**Myg1 (MYG1 exonuclease), Mus musculus (entries 1 to 181 of 362)**

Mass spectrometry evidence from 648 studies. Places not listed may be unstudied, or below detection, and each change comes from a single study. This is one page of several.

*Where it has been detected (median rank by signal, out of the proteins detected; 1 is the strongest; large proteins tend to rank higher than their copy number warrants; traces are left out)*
* C2C12 cells	#410 of 6100 (2 studies, 260 to 560)
* neuroblastoma tumor	#620 of 8200 (2 studies, 480 to 750)
* iKras PDAC cells	#580 of 5100 (1 study)
* IMG microglial cells	#720 of 7700 (2 studies, 720 to 730)
* induced regulatory T cells	#510 of 3800 (1 study)
* neocortex	#620 of 5100 (1 study)
* mIMCD-3 cells	#630 of 5100 (2 studies, 350 to 910)
* embryonic cerebral cortex	#700 of 6200 (2 studies, 500 to 910)
* head	#690 of 5800 (1 study)
* BMA3.1A7 cells	#680 of 5500 (1 study)
* small cell lung cancer cells	#700 of 5700 (1 study)
* rod photoreceptors	#300 of 1100 (1 study)
* lung adenocarcinoma cells	#710 of 5500 (1 study)
* spleen T cells	#580 of 3300 (1 study)
* thymus	#920 of 7800 (3 studies, 580 to 1100)
* MEF cells	#750 of 5100 (1 study)
* CGR8 cells	#820 of 6000 (1 study)
* Neuro-2a cells	#760 of 5200 (4 studies, 400 to 1800)
* retinal progenitor cells	#750 of 4700 (1 study)
* activated CD4+ T cells	#750 of 4600 (2 studies, 730 to 760)
* NCU10K cells	#660 of 3600 (1 study)
* C2C12 myoblasts	#460 of 1700 (1 study)
* pancreatic epithelial cells	#830 of 5400 (1 study)
* somites	#980 of 7500 (1 study)
* activated B cells	#1000 of 7800 (2 studies, 840 to 1200)
* immortalized macrophages	#690 of 3400 (2 studies, 670 to 700)
* muscle satellite cells	#610 of 2700 (1 study)
* pancreatic cancer cells	#1000 of 7100 (1 study)
* anterior presomitic mesoderm	#1000 of 7500 (1 study)
* cytotoxic T cells	#990 of 6600 (5 studies, 820 to 1200)
* CD8+ T cells	#990 of 6500 (15 studies, middle half 730 to 1400)
* pelvis	#960 of 6100 (1 study)
* peritoneal mast cells	#850 of 4700 (1 study)
* neural progenitor cells	#850 of 4600 (2 studies, 840 to 860)
* MutuDC cells	#1000 of 6400 (1 study)
* cardiac outflow tract	#990 of 6200 (1 study)
* orthotopic ovarian tumor	#380 of 930 (1 study)
* E0771 cells	#980 of 6000 (1 study)
* embryonic fibroblasts	#940 of 5500 (23 studies, middle half 730 to 1400)
* forearm bone	#1000 of 6400 (1 study)
* marginal zone B cells	#900 of 4900 (1 study)
* splenic marginal zone B cells	#900 of 4900 (1 study)
* posterior presomitic mesoderm	#1100 of 7400 (1 study)
* BV-2 cells	#1000 of 6000 (5 studies, 880 to 1200)
* oocytes	#780 of 3600 (3 studies, 230 to 2400)
* NIH-3T3 cells	#890 of 4600 (8 studies, middle half 730 to 1100)
* reprogrammed hepatocytes	#810 of 3800 (1 study)
* pancreatic cancer organoids	#940 of 5100 (1 study)
* gastruloids	#940 of 5000 (1 study)
* ovary	#1100 of 6900 (2 studies, 1000 to 1200)
* CD4+ T cells	#1000 of 6100 (9 studies, middle half 880 to 1300)
* pluripotent stem cells	#1100 of 7000 (1 study)
* pancreatic islets	#1200 of 7200 (4 studies, 560 to 1800)
* preCFU-E bone marrow progenitors	#910 of 4400 (1 study)
* jejunum	#1000 of 5400 (3 studies, 690 to 1200)
* CT26 cells	#630 of 2100 (1 study)
* RAW264.7 cells	#1000 of 5300 (3 studies, 740 to 1300)
* pre-B cells	#760 of 3000 (2 studies, 680 to 840)
* blastocyst	#930 of 4400 (3 studies, 920 to 1900)
* MPC3 cells	#710 of 2500 (1 study)
* blood progenitor cells	#1300 of 8300 (1 study)
* cortical cultures	#730 of 2700 (2 studies, 390 to 1100)
* naive CD4+ T cells	#830 of 3500 (4 studies, 720 to 1100)
* muscle stem cells	#1100 of 5900 (2 studies, 990 to 1200)
* bone marrow pro/pre-B cells	#930 of 4200 (1 study)
* AML cells	#1100 of 5600 (1 study)
* cortical cultures (Mus musculus with Human alphaherpesvirus 1)	#930 of 4100 (1 study)
* femur	#890 of 3700 (2 studies, 760 to 1000)
* AML12 cells	#930 of 4100 (3 studies, 890 to 1000)
* preMegE bone marrow progenitors	#970 of 4200 (1 study)
* spleen B cells	#1200 of 5900 (2 studies, 1100 to 1300)
* bEnd.3 cells	#1100 of 5300 (2 studies, 1000 to 1200)
* Ba/F3 cells	#1100 of 4900 (3 studies, 780 to 1300)
* leukemia stem cells	#1200 of 6100 (2 studies, 960 to 1400)
* spleen	#1200 of 6300 (12 studies, middle half 1100 to 1700)
* LLC cells	#1100 of 5500 (1 study)
* natural killer cells	#1100 of 4600 (2 studies, 810 to 1300)
* neural stem cells	#940 of 3600 (4 studies, 500 to 1300)
* glomerulus	#1100 of 5100 (4 studies, 880 to 1800)
* T cells	#1100 of 5100 (4 studies, 790 to 1300)
* T-cell blasts	#1000 of 4100 (1 study)
* primary hepatocytes	#1100 of 4900 (2 studies, 960 to 1300)
* renal proximal tubule cells	#740 of 2000 (1 study)
* fibroblasts	#1300 of 6400 (2 studies, 880 to 1700)
* glomeruli	#1600 of 9700 (1 study)
* immortalized bone marrow-derived macrophages	#1100 of 4400 (5 studies, 600 to 1300)
* B16-F10 cells	#1400 of 7400 (1 study)
* pericytes	#1200 of 5000 (1 study)
* spinal cord neural stem cells	#1200 of 5400 (1 study)
* J774A.1 cells	#1300 of 5900 (1 study)
* LM3 cells	#1300 of 5800 (1 study)
* calvaria	#1100 of 4600 (1 study)
* inhibitory forebrain neurons	#1000 of 3800 (1 study)
* stomach	#1500 of 7700 (3 studies, 1500 to 2300)
* lineage-negative bone marrow cells	#1100 of 4000 (1 study)
* round spermatids	#1300 of 6100 (2 studies, 1200 to 1500)
* lung tumor	#1200 of 5000 (2 studies, 660 to 1800)
* 3T3-L1 adipocytes	#940 of 3000 (1 study)
* B16 cells	#1300 of 5600 (1 study)
* B cells	#1300 of 6000 (3 studies, 940 to 2200)
* CLU177 cells	#1100 of 4100 (1 study)
* embryonic stem cells	#1200 of 5000 (24 studies, middle half 1000 to 1400)
* mast cells	#1400 of 6600 (1 study)
* naive CD8+ T cells	#1200 of 4700 (2 studies, 1000 to 1400)
* olfactory bulb	#1100 of 3600 (3 studies, 880 to 3200)
* astrocytes	#1500 of 6800 (2 studies, 1400 to 1500)
* microglia	#1400 of 6000 (9 studies, middle half 930 to 1400)
* γδT17 cells	#1400 of 6100 (1 study)
* GT1-7 cells	#1100 of 3700 (1 study)
* morula	#1200 of 4300 (2 studies, 1000 to 1300)
* peritoneal macrophages	#1500 of 6800 (1 study)
* paw skin	#1500 of 6900 (2 studies, 1400 to 1600)
* retina	#1100 of 3800 (12 studies, middle half 890 to 1300)
* activated T cells	#870 of 2300 (1 study)
* MIN6 cells	#1400 of 5600 (2 studies, 1200 to 1500)
* lung fibroblasts	#1500 of 7100 (1 study)
* distal colon	#1400 of 6000 (1 study)
* spermatogonia	#1400 of 5900 (2 studies, 1400 to 1500)
* subcutaneous adipose tissue	#1500 of 6200 (2 studies, 1300 to 1700)
* pancreas	#1600 of 7400 (2 studies, 1400 to 1900)
* peritoneal exudate cells	#1300 of 4700 (1 study)
* Hoxb8-derived macrophages	#1400 of 5100 (2 studies, 1000 to 1700)
* cancer-associated fibroblasts	#1400 of 5500 (1 study)
* kidney medullary cells	#1200 of 4200 (1 study)
* intestinal crypts	#1200 of 4100 (1 study)
* neural retina	#1500 of 6200 (2 studies, 820 to 2200)
* Y1 cells	#1100 of 3400 (1 study)
* Hoxb8 progenitor cells	#1300 of 4800 (1 study)
* activated splenocytes	#1400 of 5000 (1 study)
* N9 microglia	#1600 of 6300 (1 study)
* adipose tissue	#1600 of 6500 (1 study)
* alveolar type 2 cells	#1200 of 3700 (1 study)
* skin fibroblasts	#1500 of 5400 (1 study)
* visceral adipose tissue	#1600 of 6300 (2 studies, 1300 to 1800)
* proximal colon	#1500 of 5900 (1 study)
* dentate gyrus	#1200 of 3800 (2 studies, 810 to 1700)
* tail tendon	#980 of 2300 (1 study)
* hematopoietic stem cells	#1400 of 5100 (2 studies, 830 to 2100)
* embryo	#1500 of 5400 (2 studies, 930 to 2100)
* bone marrow-derived macrophages	#1300 of 4300 (12 studies, middle half 1100 to 1500)
* ileum	#1600 of 6100 (1 study)
* intestinal organoids	#1400 of 4600 (3 studies, 1100 to 2000)
* midbrain	#1500 of 5100 (1 study)
* podocytes	#1500 of 5500 (2 studies, 1100 to 1900)
* lymph node T cells	#1700 of 7000 (1 study)
* liver	#1500 of 5000 (80 studies, middle half 1200 to 1700)
* MH22a cells	#1700 of 6300 (1 study)
* skin	#1600 of 5500 (2 studies, 1500 to 1700)
* cerebellum	#1600 of 5700 (8 studies, middle half 1400 to 2200)
* bone marrow neutrophils	#1300 of 4000 (3 studies, 490 to 1500)
* Pfa1 cells	#1400 of 4100 (1 study)
* small intestine epithelium	#1400 of 4200 (2 studies, 1300 to 1500)
* C2C12 myotubes	#1300 of 3700 (4 studies, 1100 to 1600)
* nucleus accumbens	#1600 of 5400 (1 study)
* preosteoclasts	#1600 of 5600 (1 study)
* blood plasma	#870 of 1600 (2 studies, 500 to 1200)
* epididymal white adipose tissue	#1500 of 4800 (5 studies, 1100 to 3200)
* reticulocytes	#970 of 2000 (1 study)
* lung neutrophils	#1400 of 4000 (2 studies, 1300 to 1400)
* kidney glomerulus	#2000 of 8800 (1 study)
* kidney	#1600 of 5100 (25 studies, middle half 1200 to 1900)
* hippocampal neurons	#1900 of 7300 (2 studies, 1700 to 2100)
* bone marrow	#1500 of 4400 (4 studies, 1100 to 1600)
* small intestine	#1700 of 6000 (2 studies, 1400 to 2000)
* thoracic aorta	#2000 of 7900 (1 study)
* testis	#1600 of 5500 (8 studies, middle half 1600 to 1900)
* granulosa cells	#1300 of 3200 (1 study)
* LSK hematopoietic stem and progenitor cells	#870 of 1500 (1 study)
* nucleus pulposus	#1500 of 4300 (1 study)
* cortex	#1700 of 5400 (2 studies, 1000 to 2300)
* brain endothelial cells	#1600 of 4900 (4 studies, 960 to 2000)
* dentate gyrus granule cell layer	#1400 of 3700 (1 study)
* lens	#1300 of 3100 (2 studies, 1200 to 1300)
* cochlea	#830 of 1300 (1 study)
* saliva	#1200 of 2700 (1 study)
* spinal cord stem cell cultures	#1600 of 4900 (1 study)
* cortical thymic epithelial cells	#1300 of 2900 (1 study)
* cecum	#1500 of 4200 (1 study)
* intestine	#2100 of 7800 (2 studies)
* hematopoietic progenitor cells	#1900 of 6600 (1 study)
* forepaw	#1400 of 3500 (1 study)